== Cer 19:0;O2/24:0 ==

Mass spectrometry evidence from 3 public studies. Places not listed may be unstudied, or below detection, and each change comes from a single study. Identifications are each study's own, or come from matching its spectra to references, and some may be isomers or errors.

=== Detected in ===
bone (Homo sapiens): 1 study
blood (Homo sapiens): 1 study
lung (Mus musculus): 1 study